**Isocitric lactone**

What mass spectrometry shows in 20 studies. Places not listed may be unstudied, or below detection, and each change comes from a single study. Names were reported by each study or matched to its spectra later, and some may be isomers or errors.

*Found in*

- blood plasma (Homo sapiens)	5 studies
- blood plasma (Mus musculus)	3 studies
- blood serum (Mus musculus)	3 studies
- urine (Homo sapiens)	2 studies
- cecal contents (Mus musculus)	2 studies
- edible part (Allium sativum)	1 study
- edible part (Beta vulgaris)	1 study
- edible part (Capsicum annuum)	1 study
- edible part (Cicer arietinum)	1 study
- edible part (Fragaria x ananassa)	1 study
- edible part (Glycine max)	1 study
- cecal contents (Mus musculus with Clostridioides difficile)	1 study
- blood plasma (Mus musculus with Plasmodium chabaudi)	1 study
- cecum (Mus musculus with Escherichia coli)	1 study
- cecum (Mus musculus)	1 study
- edible part (Musa acuminata)	1 study
- edible part (Phaseolus vulgaris)	1 study
- edible part (Prunus persica)	1 study
- hippocampus (Rattus norvegicus)	1 study
- blood plasma (Rattus norvegicus)	1 study
- edible part (Solanum lycopersicum)	1 study
- edible part (Solanum tuberosum)	1 study
- feces (microbial community with Homo sapiens)	1 study

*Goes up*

- amoxicillin vs vehicle — luminal contents of the cecum of C57BL/6 mice — 44× (n=6)
- amoxicillin vs vehicle — luminal contents of the colon of C57BL/6 mice — 44× (n=5)

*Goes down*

- 30 h after C. difficile challenge vs before challenge — cecal content of cefoperazone-treated adult C57BL/6 mice — 7.3× (n=7)